## Protein content of whole wild-type Caenorhabditis elegans L4 larvae (rows 1–206 of 1655)

Wild-type Caenorhabditis elegans nematodes were collected at the L4 larval stage, the last larval stage before adulthood, and whole animals were digested for label-free proteomics. These worms served as the reference group in a study of the cytoplasmic poly(A) polymerase TENT-5.

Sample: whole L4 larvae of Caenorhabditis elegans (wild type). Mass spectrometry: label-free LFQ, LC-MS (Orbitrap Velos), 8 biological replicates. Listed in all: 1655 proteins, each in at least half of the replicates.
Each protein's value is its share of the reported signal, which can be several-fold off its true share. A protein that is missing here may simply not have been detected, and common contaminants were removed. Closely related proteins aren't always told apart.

{"Rank": 1, "Gene": "unc-54", "Name": "Myosin-4", "Abundance (%)": 3.5}
{"Rank": 2, "Gene": "act-4/act-3/act-1/…", "Name": "Actin-4", "Abundance (%)": 2.4}
{"Rank": 3, "Gene": "eef-1A.1", "Name": "Elongation factor 1-alpha", "Abundance (%)": 2}
{"Rank": 4, "Gene": "eef-2", "Name": "Elongation factor 2", "Abundance (%)": 1.6}
{"Rank": 5, "Gene": "atp-2", "Name": "ATP synthase subunit beta, mitochondrial", "Abundance (%)": 1.2}
{"Rank": 6, "Gene": "hsp-1", "Name": "Heat shock protein hsp-1", "Abundance (%)": 1.1}
{"Rank": 7, "Gene": "ahcy-1", "Name": "Adenosylhomocysteinase", "Abundance (%)": 1.1}
{"Rank": 8, "Gene": "ant-1.1", "Name": "ADP/ATP translocase", "Abundance (%)": 1.1}
{"Rank": 9, "Gene": "F46H5.3", "Name": "Probable arginine kinase F46H5.3", "Abundance (%)": 1.1}
{"Rank": 10, "Gene": "unc-15", "Name": "Paramyosin", "Abundance (%)": 1}
{"Rank": 11, "Gene": "hsp-90", "Name": "Heat shock protein 90", "Abundance (%)": 0.91}
{"Rank": 12, "Gene": "lev-11", "Name": "Tropomyosin isoforms a/b/d/f", "Abundance (%)": 0.86}
{"Rank": 13, "Gene": "atp-1", "Name": "ATP synthase subunit alpha, mitochondrial", "Abundance (%)": 0.83}
{"Rank": 14, "Gene": "rpl-4", "Name": "Large ribosomal subunit protein uL4", "Abundance (%)": 0.81}
{"Rank": 15, "Gene": "gdh-1", "Name": "Glutamate dehydrogenase", "Abundance (%)": 0.73}
{"Rank": 16, "Gene": "rps-4", "Name": "Small ribosomal subunit protein eS4", "Abundance (%)": 0.72}
{"Rank": 17, "Gene": "pdi-2", "Name": "Protein disulfide-isomerase 2", "Abundance (%)": 0.7}
{"Rank": 18, "Gene": "rpl-7", "Name": "Large ribosomal subunit protein uL30", "Abundance (%)": 0.69}
{"Rank": 19, "Gene": "mlc-3", "Name": "Myosin, essential light chain", "Abundance (%)": 0.69}
{"Rank": 20, "Gene": "gpd-3", "Name": "Glyceraldehyde-3-phosphate dehydrogenase 3", "Abundance (%)": 0.64}
{"Rank": 21, "Gene": "rps-0", "Name": "Small ribosomal subunit protein uS2", "Abundance (%)": 0.61}
{"Rank": 22, "Gene": "tbb-2", "Name": "Tubulin beta-2 chain", "Abundance (%)": 0.58}
{"Rank": 23, "Gene": "rack-1", "Name": "Small ribosomal subunit protein RACK1", "Abundance (%)": 0.57}
{"Rank": 24, "Gene": "rps-3", "Name": "Small ribosomal subunit protein uS3", "Abundance (%)": 0.57}
{"Rank": 25, "Gene": "rpl-7A", "Name": "Large ribosomal subunit protein eL8", "Abundance (%)": 0.55}
{"Rank": 26, "Gene": "rps-2", "Name": "Small ribosomal subunit protein uS5", "Abundance (%)": 0.52}
{"Rank": 27, "Gene": "rpl-5", "Name": "Large ribosomal subunit protein uL18", "Abundance (%)": 0.5}
{"Rank": 28, "Gene": "ndk-1", "Name": "Nucleoside diphosphate kinase", "Abundance (%)": 0.5}
{"Rank": 29, "Gene": "mlc-1", "Name": "Myosin regulatory light chain 1", "Abundance (%)": 0.5}
{"Rank": 30, "Gene": "rplp-0", "Name": "Large ribosomal subunit protein uL10", "Abundance (%)": 0.49}
{"Rank": 31, "Gene": "rps-3A", "Name": "Small ribosomal subunit protein eS1", "Abundance (%)": 0.48}
{"Rank": 32, "Gene": "par-5", "Name": "14-3-3-like protein 1", "Abundance (%)": 0.43}
{"Rank": 33, "Gene": "mdh-2", "Name": "Malate dehydrogenase, mitochondrial", "Abundance (%)": 0.42}
{"Rank": 34, "Gene": "vha-13", "Name": "V-type proton ATPase catalytic subunit A", "Abundance (%)": 0.42}
{"Rank": 35, "Gene": "asp-1", "Name": "Aspartic protease 1", "Abundance (%)": 0.41}
{"Rank": 36, "Gene": "tba-2", "Name": "Tubulin alpha-2 chain", "Abundance (%)": 0.41}
{"Rank": 37, "Gene": "vdac-1", "Name": "Probable voltage-dependent anion-selective channel", "Abundance (%)": 0.41}
{"Rank": 38, "Gene": "myo-3", "Name": "Myosin-3", "Abundance (%)": 0.4}
{"Rank": 39, "Gene": "hsp-60", "Name": "Chaperonin homolog Hsp-60, mitochondrial", "Abundance (%)": 0.4}
{"Rank": 40, "Gene": "rps-5", "Name": "Small ribosomal subunit protein uS7", "Abundance (%)": 0.39}
{"Rank": 41, "Gene": "cts-1", "Name": "Probable citrate synthase, mitochondrial", "Abundance (%)": 0.39}
{"Rank": 42, "Gene": "rps-9", "Name": "Small ribosomal subunit protein uS4", "Abundance (%)": 0.39}
{"Rank": 43, "Gene": "rps-17", "Name": "Small ribosomal subunit protein eS17", "Abundance (%)": 0.38}
{"Rank": 44, "Gene": "rpl-13", "Name": "Large ribosomal subunit protein eL13", "Abundance (%)": 0.38}
{"Rank": 45, "Gene": "vgln-1", "Name": "K Homology domain-containing protein", "Abundance (%)": 0.38}
{"Rank": 46, "Gene": "rpl-17", "Name": "Large ribosomal subunit protein uL22", "Abundance (%)": 0.38}
{"Rank": 47, "Gene": "his-1", "Name": "Histone H4", "Abundance (%)": 0.37}
{"Rank": 48, "Gene": "sams-1", "Name": "Probable S-adenosylmethionine synthase 1", "Abundance (%)": 0.37}
{"Rank": 49, "Gene": "anc-1", "Name": "Nuclear anchorage protein 1", "Abundance (%)": 0.37}
{"Rank": 50, "Gene": "pck-2", "Name": "Phosphoenolpyruvate carboxykinase [GTP]", "Abundance (%)": 0.37}
{"Rank": 51, "Gene": "rpl-27a", "Name": "Large ribosomal subunit protein uL15", "Abundance (%)": 0.36}
{"Rank": 52, "Gene": "tkt-1", "Name": "transketolase", "Abundance (%)": 0.35}
{"Rank": 53, "Gene": "vha-12", "Name": "V-type proton ATPase subunit B 1", "Abundance (%)": 0.35}
{"Rank": 54, "Gene": "ifb-2", "Name": "Intermediate filament protein ifb-2", "Abundance (%)": 0.35}
{"Rank": 55, "Gene": "rps-11", "Name": "Small ribosomal subunit protein uS17", "Abundance (%)": 0.35}
{"Rank": 56, "Gene": "rpl-8", "Name": "Large ribosomal subunit protein uL2", "Abundance (%)": 0.35}
{"Rank": 57, "Gene": "rps-18", "Name": "Small ribosomal subunit protein uS13", "Abundance (%)": 0.34}
{"Rank": 58, "Gene": "rpl-23", "Name": "Large ribosomal subunit protein uL14", "Abundance (%)": 0.34}
{"Rank": 59, "Gene": "rpl-6", "Name": "Large ribosomal subunit protein eL6", "Abundance (%)": 0.34}
{"Rank": 60, "Gene": "rps-14", "Name": "Small ribosomal subunit protein uS11", "Abundance (%)": 0.34}
{"Rank": 61, "Gene": "F01G4.6", "Name": "Phosphate carrier protein, mitochondrial", "Abundance (%)": 0.34}
{"Rank": 62, "Gene": "eef-1B.2", "Name": "Probable elongation factor 1-beta/1-delta 2", "Abundance (%)": 0.33}
{"Rank": 63, "Gene": "rpl-3", "Name": "Large ribosomal subunit protein uL3", "Abundance (%)": 0.33}
{"Rank": 64, "Gene": "clik-1", "Name": "Calponin-like protein OV9M", "Abundance (%)": 0.33}
{"Rank": 65, "Gene": "eef-1G", "Name": "Probable elongation factor 1-gamma", "Abundance (%)": 0.33}
{"Rank": 66, "Gene": "tct-1", "Name": "Translationally-controlled tumor protein homolog", "Abundance (%)": 0.32}
{"Rank": 67, "Gene": "act-5", "Name": "Actin", "Abundance (%)": 0.32}
{"Rank": 68, "Gene": "pud-2.1", "Name": "Up-regulated in Daf-2 domain-containing protein", "Abundance (%)": 0.32}
{"Rank": 69, "Gene": "rps-6", "Name": "Small ribosomal subunit protein eS6", "Abundance (%)": 0.31}
{"Rank": 70, "Gene": "CELE_F45D11.15", "Name": "B30.2/SPRY domain-containing protein", "Abundance (%)": 0.31}
{"Rank": 71, "Gene": "rpl-21", "Name": "Large ribosomal subunit protein eL21", "Abundance (%)": 0.31}
{"Rank": 72, "Gene": "rps-19", "Name": "Small ribosomal subunit protein eS19", "Abundance (%)": 0.31}
{"Rank": 73, "Gene": "rps-16", "Name": "Small ribosomal subunit protein uS9", "Abundance (%)": 0.31}
{"Rank": 74, "Gene": "rps-12", "Name": "Small ribosomal subunit protein eS12", "Abundance (%)": 0.31}
{"Rank": 75, "Gene": "enol-1", "Name": "Enolase", "Abundance (%)": 0.3}
{"Rank": 76, "Gene": "rps-8", "Name": "Small ribosomal subunit protein eS8", "Abundance (%)": 0.3}
{"Rank": 77, "Gene": "tsn-1", "Name": "Staphylococcal nuclease domain-containing protein 1", "Abundance (%)": 0.3}
{"Rank": 78, "Gene": "crt-1", "Name": "Calreticulin", "Abundance (%)": 0.3}
{"Rank": 79, "Gene": "myo-1", "Name": "Myosin-1", "Abundance (%)": 0.3}
{"Rank": 80, "Gene": "sca-1", "Name": "Calcium-transporting ATPase", "Abundance (%)": 0.3}
{"Rank": 81, "Gene": "hsp-3", "Name": "Heat shock 70 kDa protein C", "Abundance (%)": 0.29}
{"Rank": 82, "Gene": "iff-2", "Name": "Eukaryotic translation initiation factor 5A-2", "Abundance (%)": 0.29}
{"Rank": 83, "Gene": "rpl-10L", "Name": "Large ribosomal subunit protein uL16", "Abundance (%)": 0.29}
{"Rank": 84, "Gene": "myo-2", "Name": "Myosin-2", "Abundance (%)": 0.29}
{"Rank": 85, "Gene": "dct-16", "Name": "DAF-16/FOXO Controlled, germline Tumor affecting", "Abundance (%)": 0.29}
{"Rank": 86, "Gene": "rps-15", "Name": "Small ribosomal subunit protein uS19", "Abundance (%)": 0.29}
{"Rank": 87, "Gene": "aldo-2", "Name": "Fructose-bisphosphate aldolase 2", "Abundance (%)": 0.29}
{"Rank": 88, "Gene": "dim-1", "Name": "Disorganized muscle protein 1", "Abundance (%)": 0.28}
{"Rank": 89, "Gene": "his-11/his-4/his-48/…", "Name": "Histone H2B 1", "Abundance (%)": 0.28}
{"Rank": 90, "Gene": "rpl-19", "Name": "Large ribosomal subunit protein eL19", "Abundance (%)": 0.28}
{"Rank": 91, "Gene": "eat-6", "Name": "Sodium/potassium-transporting ATPase subunit alpha", "Abundance (%)": 0.27}
{"Rank": 92, "Gene": "pck-1", "Name": "Phosphoenolpyruvate carboxykinase [GTP]", "Abundance (%)": 0.27}
{"Rank": 93, "Gene": "rps-20", "Name": "Small ribosomal subunit protein uS10", "Abundance (%)": 0.27}
{"Rank": 94, "Gene": "idh-1", "Name": "Isocitrate dehydrogenase", "Abundance (%)": 0.27}
{"Rank": 95, "Gene": "aco-1", "Name": "Cytoplasmic aconitate hydratase", "Abundance (%)": 0.27}
{"Rank": 96, "Gene": "aco-2", "Name": "Probable aconitate hydratase, mitochondrial", "Abundance (%)": 0.26}
{"Rank": 97, "Gene": "lec-1", "Name": "32 kDa beta-galactoside-binding lectin", "Abundance (%)": 0.26}
{"Rank": 98, "Gene": "atp-5", "Name": "ATP synthase subunit d, mitochondrial", "Abundance (%)": 0.26}
{"Rank": 99, "Gene": "rpl-12", "Name": "Large ribosomal subunit protein uL11", "Abundance (%)": 0.26}
{"Rank": 100, "Gene": "pud-1.2", "Name": "Up-regulated in Daf-2 domain-containing protein", "Abundance (%)": 0.25}
{"Rank": 101, "Gene": "prdx-2", "Name": "Peroxiredoxin prdx-2", "Abundance (%)": 0.25}
{"Rank": 102, "Gene": "npa-1", "Name": "Nematode polyprotein allergen related, post-translationnally cleaved, the diverse 14.5 kDa cleavage products bind lipids and retinol (164.6 kD) (Npa-1)", "Abundance (%)": 0.25}
{"Rank": 103, "Gene": "adh-1", "Name": "Alcohol dehydrogenase 1", "Abundance (%)": 0.25}
{"Rank": 104, "Gene": "rpl-22", "Name": "Large ribosomal subunit protein eL22", "Abundance (%)": 0.25}
{"Rank": 105, "Gene": "pdi-3", "Name": "Protein disulfide-isomerase", "Abundance (%)": 0.25}
{"Rank": 106, "Gene": "asb-2", "Name": "ATP synthase F(0) complex subunit B2, mitochondrial", "Abundance (%)": 0.24}
{"Rank": 107, "Gene": "rpl-26", "Name": "Large ribosomal subunit protein uL24", "Abundance (%)": 0.24}
{"Rank": 108, "Gene": "pdi-1", "Name": "Protein disulfide-isomerase 1", "Abundance (%)": 0.24}
{"Rank": 109, "Gene": "pab-1", "Name": "Polyadenylate-binding protein", "Abundance (%)": 0.23}
{"Rank": 110, "Gene": "rps-27", "Name": "Small ribosomal subunit protein eS27", "Abundance (%)": 0.23}
{"Rank": 111, "Gene": "icd-1", "Name": "Transcription factor BTF3 homolog", "Abundance (%)": 0.23}
{"Rank": 112, "Gene": "rplp-1", "Name": "Large ribosomal subunit protein P1", "Abundance (%)": 0.23}
{"Rank": 113, "Gene": "hsp-6", "Name": "Heat shock protein hsp-6", "Abundance (%)": 0.23}
{"Rank": 114, "Gene": "pcca-1", "Name": "Propionyl-CoA carboxylase alpha chain, mitochondrial", "Abundance (%)": 0.23}
{"Rank": 115, "Gene": "rps-10", "Name": "Plectin/eS10 N-terminal domain-containing protein", "Abundance (%)": 0.22}
{"Rank": 116, "Gene": "rpl-9", "Name": "Large ribosomal subunit protein uL6", "Abundance (%)": 0.22}
{"Rank": 117, "Gene": "lbp-6", "Name": "Fatty acid-binding protein homolog 6", "Abundance (%)": 0.22}
{"Rank": 118, "Gene": "unc-87", "Name": "Protein unc-87", "Abundance (%)": 0.22}
{"Rank": 119, "Gene": "CELE_Y69A2AR.18", "Name": "F-ATPase gamma subunit", "Abundance (%)": 0.22}
{"Rank": 120, "Gene": "rpl-10a", "Name": "Large ribosomal subunit protein uL1", "Abundance (%)": 0.22}
{"Rank": 121, "Gene": "rpl-36", "Name": "Large ribosomal subunit protein eL36", "Abundance (%)": 0.22}
{"Rank": 122, "Gene": "inf-1", "Name": "Eukaryotic initiation factor 4A", "Abundance (%)": 0.22}
{"Rank": 123, "Gene": "atp-3", "Name": "Oligomycin sensitivity conferral protein", "Abundance (%)": 0.21}
{"Rank": 124, "Gene": "rpl-18", "Name": "Large ribosomal subunit protein eL18", "Abundance (%)": 0.21}
{"Rank": 125, "Gene": "rpl-11.2", "Name": "Large ribosomal subunit protein uL5B", "Abundance (%)": 0.21}
{"Rank": 126, "Gene": "fasn-1", "Name": "Fatty acid synthase", "Abundance (%)": 0.21}
{"Rank": 127, "Gene": "rps-13", "Name": "Small ribosomal subunit protein uS15", "Abundance (%)": 0.21}
{"Rank": 128, "Gene": "unc-52", "Name": "Basement membrane proteoglycan", "Abundance (%)": 0.21}
{"Rank": 129, "Gene": "enpl-1", "Name": "Endoplasmin homolog", "Abundance (%)": 0.21}
{"Rank": 130, "Gene": "rpl-34", "Name": "Large ribosomal subunit protein eL34", "Abundance (%)": 0.21}
{"Rank": 131, "Gene": "mdh-1", "Name": "Malate dehydrogenase, cytoplasmic", "Abundance (%)": 0.21}
{"Rank": 132, "Gene": "Q86NC1", "Name": "Alpha-1,4 glucan phosphorylase", "Abundance (%)": 0.21}
{"Rank": 133, "Gene": "rpl-35A", "Name": "Large ribosomal subunit protein eL33", "Abundance (%)": 0.21}
{"Rank": 134, "Gene": "far-1", "Name": "Fatty-acid and retinol-binding protein 1", "Abundance (%)": 0.2}
{"Rank": 135, "Gene": "aldo-1", "Name": "Fructose-bisphosphate aldolase 1", "Abundance (%)": 0.2}
{"Rank": 136, "Gene": "rpl-14", "Name": "Large ribosomal subunit protein eL14", "Abundance (%)": 0.2}
{"Rank": 137, "Gene": "atp-4", "Name": "ATP synthase-coupling factor 6, mitochondrial", "Abundance (%)": 0.2}
{"Rank": 138, "Gene": "rpl-18A", "Name": "Large ribosomal subunit protein eL20", "Abundance (%)": 0.2}
{"Rank": 139, "Gene": "rpl-15", "Name": "Large ribosomal subunit protein eL15", "Abundance (%)": 0.2}
{"Rank": 140, "Gene": "CELE_W08E12.7", "Name": "Peptidase M24 domain-containing protein", "Abundance (%)": 0.2}
{"Rank": 141, "Gene": "cdc-48.2", "Name": "Transitional endoplasmic reticulum ATPase homolog 2", "Abundance (%)": 0.2}
{"Rank": 142, "Gene": "hsp-110", "Name": "Heat shock protein 110", "Abundance (%)": 0.18}
{"Rank": 143, "Gene": "vig-1", "Name": "Hyaluronan/mRNA-binding protein domain-containing protein", "Abundance (%)": 0.18}
{"Rank": 144, "Gene": "vha-8", "Name": "V-type proton ATPase subunit E", "Abundance (%)": 0.18}
{"Rank": 145, "Gene": "chc-1", "Name": "Probable clathrin heavy chain 1", "Abundance (%)": 0.18}
{"Rank": 146, "Gene": "ucr-1", "Name": "Cytochrome b-c1 complex subunit 1, mitochondrial", "Abundance (%)": 0.18}
{"Rank": 147, "Gene": "alh-8", "Name": "Probable methylmalonate-semialdehyde/malonate-semialdehyde dehydrogenase [acylating], mitochondrial", "Abundance (%)": 0.18}
{"Rank": 148, "Gene": "rpl-13A", "Name": "Large ribosomal subunit protein uL13", "Abundance (%)": 0.18}
{"Rank": 149, "Gene": "icl-1", "Name": "Bifunctional glyoxylate cycle protein", "Abundance (%)": 0.18}
{"Rank": 150, "Gene": "rps-7", "Name": "Small ribosomal subunit protein eS7", "Abundance (%)": 0.18}
{"Rank": 151, "Gene": "imb-3", "Name": "Importin N-terminal domain-containing protein", "Abundance (%)": 0.17}
{"Rank": 152, "Gene": "rpl-32", "Name": "60S ribosomal protein L32", "Abundance (%)": 0.17}
{"Rank": 153, "Gene": "gfi-1", "Name": "ET module", "Abundance (%)": 0.17}
{"Rank": 154, "Gene": "cyn-7", "Name": "Peptidyl-prolyl cis-trans isomerase 7", "Abundance (%)": 0.17}
{"Rank": 155, "Gene": "pgk-1", "Name": "Probable phosphoglycerate kinase", "Abundance (%)": 0.16}
{"Rank": 156, "Gene": "fln-1", "Name": "Calponin-homology (CH) domain-containing protein", "Abundance (%)": 0.16}
{"Rank": 157, "Gene": "rplp-2.1", "Name": "Large ribosomal subunit protein P2", "Abundance (%)": 0.16}
{"Rank": 158, "Gene": "icd-2", "Name": "", "Abundance (%)": 0.16}
{"Rank": 159, "Gene": "got-2.2", "Name": "Aspartate aminotransferase", "Abundance (%)": 0.16}
{"Rank": 160, "Gene": "tnt-2", "Name": "Troponin T", "Abundance (%)": 0.16}
{"Rank": 161, "Gene": "alh-1", "Name": "Aldehyde dehydrogenase domain-containing protein", "Abundance (%)": 0.16}
{"Rank": 162, "Gene": "ftt-2", "Name": "14-3-3-like protein 2", "Abundance (%)": 0.16}
{"Rank": 163, "Gene": "rps-25", "Name": "Small ribosomal subunit protein eS25", "Abundance (%)": 0.16}
{"Rank": 164, "Gene": "ifb-1", "Name": "Intermediate filament protein ifb-1", "Abundance (%)": 0.16}
{"Rank": 165, "Gene": "rpl-23A.2", "Name": "Large ribosomal subunit protein uL23B", "Abundance (%)": 0.16}
{"Rank": 166, "Gene": "mel-32", "Name": "Serine hydroxymethyltransferase", "Abundance (%)": 0.16}
{"Rank": 167, "Gene": "rpl-35", "Name": "Large ribosomal subunit protein uL29", "Abundance (%)": 0.16}
{"Rank": 168, "Gene": "rps-24", "Name": "Small ribosomal subunit protein eS24", "Abundance (%)": 0.16}
{"Rank": 169, "Gene": "vha-15", "Name": "Probable V-type proton ATPase subunit H 2", "Abundance (%)": 0.15}
{"Rank": 170, "Gene": "pccb-1", "Name": "Propionyl-CoA carboxylase beta chain, mitochondrial", "Abundance (%)": 0.15}
{"Rank": 171, "Gene": "rpl-24", "Name": "Large ribosomal subunit protein eL24", "Abundance (%)": 0.15}
{"Rank": 172, "Gene": "fib-1", "Name": "rRNA 2'-O-methyltransferase fibrillarin", "Abundance (%)": 0.15}
{"Rank": 173, "Gene": "nap-1", "Name": "Nucleosome assembly protein 1-like 1", "Abundance (%)": 0.15}
{"Rank": 174, "Gene": "rps-28", "Name": "Small ribosomal subunit protein eS28", "Abundance (%)": 0.15}
{"Rank": 175, "Gene": "rps-15a", "Name": "Ribosomal Protein, Small subunit", "Abundance (%)": 0.15}
{"Rank": 176, "Gene": "CELE_W10C8.5", "Name": "arginine kinase", "Abundance (%)": 0.15}
{"Rank": 177, "Gene": "rpl-23A.1", "Name": "Large ribosomal subunit protein uL23A", "Abundance (%)": 0.15}
{"Rank": 178, "Gene": "rps-23", "Name": "Small ribosomal subunit protein uS12", "Abundance (%)": 0.15}
{"Rank": 179, "Gene": "gta-1", "Name": "Probable 4-aminobutyrate aminotransferase, mitochondrial", "Abundance (%)": 0.15}
{"Rank": 180, "Gene": "rpl-27", "Name": "Large ribosomal subunit protein eL27", "Abundance (%)": 0.15}
{"Rank": 181, "Gene": "mig-6", "Name": "Papilin", "Abundance (%)": 0.15}
{"Rank": 182, "Gene": "rpl-37A", "Name": "Large ribosomal subunit protein eL43", "Abundance (%)": 0.14}
{"Rank": 183, "Gene": "adk-1", "Name": "Adenosine kinase", "Abundance (%)": 0.13}
{"Rank": 184, "Gene": "rpl-28", "Name": "Large ribosomal subunit protein eL28", "Abundance (%)": 0.13}
{"Rank": 185, "Gene": "ogdh-1", "Name": "2-oxoglutarate dehydrogenase, mitochondrial", "Abundance (%)": 0.13}
{"Rank": 186, "Gene": "nol-58", "Name": "Nop domain-containing protein", "Abundance (%)": 0.13}
{"Rank": 187, "Gene": "ril-1", "Name": "RNAi-Induced Longevity", "Abundance (%)": 0.13}
{"Rank": 188, "Gene": "srlf-1", "Name": "SXP/RAL-2 family protein Ani s 5-like cation-binding domain-containing protein", "Abundance (%)": 0.13}
{"Rank": 189, "Gene": "rpl-30", "Name": "Large ribosomal subunit protein eL30", "Abundance (%)": 0.13}
{"Rank": 190, "Gene": "nol-56", "Name": "Nucleolar protein 56", "Abundance (%)": 0.12}
{"Rank": 191, "Gene": "F27D4.1", "Name": "Probable electron transfer flavoprotein subunit alpha, mitochondrial", "Abundance (%)": 0.12}
{"Rank": 192, "Gene": "ech-1.2", "Name": "Trifunctional enzyme subunit alpha, mitochondrial", "Abundance (%)": 0.12}
{"Rank": 193, "Gene": "F58F12.1", "Name": "ATP synthase subunit delta, mitochondrial", "Abundance (%)": 0.12}
{"Rank": 194, "Gene": "R53.4", "Name": "Putative ATP synthase subunit f, mitochondrial", "Abundance (%)": 0.12}
{"Rank": 195, "Gene": "pdi-6", "Name": "Protein disulfide-isomerase A6 homolog", "Abundance (%)": 0.12}
{"Rank": 196, "Gene": "idha-1", "Name": "Probable isocitrate dehydrogenase [NAD] subunit alpha, mitochondrial", "Abundance (%)": 0.12}
{"Rank": 197, "Gene": "mup-2", "Name": "Troponin T", "Abundance (%)": 0.12}
{"Rank": 198, "Gene": "spc-1", "Name": "Spectrin alpha chain", "Abundance (%)": 0.12}
{"Rank": 199, "Gene": "cyn-3", "Name": "Peptidyl-prolyl cis-trans isomerase 3", "Abundance (%)": 0.11}
{"Rank": 200, "Gene": "CELE_ZC247.1", "Name": "63 kDa sperm flagellar membrane protein", "Abundance (%)": 0.11}
{"Rank": 201, "Gene": "phdh-1", "Name": "D-3-phosphoglycerate dehydrogenase", "Abundance (%)": 0.11}
{"Rank": 202, "Gene": "lec-6", "Name": "Galectin", "Abundance (%)": 0.11}
{"Rank": 203, "Gene": "ubq-2/ubq-1", "Name": "Ubiquitin-ribosomal protein eL40 fusion protein", "Abundance (%)": 0.11}
{"Rank": 204, "Gene": "oatr-1", "Name": "Probable ornithine aminotransferase, mitochondrial", "Abundance (%)": 0.11}
{"Rank": 205, "Gene": "cct-8", "Name": "T-complex protein 1 subunit theta", "Abundance (%)": 0.11}
{"Rank": 206, "Gene": "sdha-1", "Name": "Succinate dehydrogenase [ubiquinone] flavoprotein subunit, mitochondrial", "Abundance (%)": 0.11}

Body-wall muscle proteins lead the list: myosin heavy chain (unc-54), actin, paramyosin (unc-15), tropomyosin (lev-11) and myosin light chains. This reflects how much of a larva's mass is muscle. Translation elongation factors, ribosomal proteins, chaperones (hsp-1, hsp-90) and mitochondrial ATP synthase subunits fill most of the rest.